Candida albicans RPS0 – Small ribosomal subunit protein uS2

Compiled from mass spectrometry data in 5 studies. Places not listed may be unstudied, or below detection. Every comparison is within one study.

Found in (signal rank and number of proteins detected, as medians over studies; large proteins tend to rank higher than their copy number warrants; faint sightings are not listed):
• cultured cells [rank 66 of 3600 (3 studies, 23 to 170)]
• bone marrow-derived macrophages (Mus musculus with Candida albicans) [rank 170 of 9300 (1 study)]

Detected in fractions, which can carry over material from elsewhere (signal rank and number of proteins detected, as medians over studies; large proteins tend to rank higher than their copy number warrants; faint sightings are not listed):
• cultured cells, mitochondria [rank 300 of 2000 (1 study)]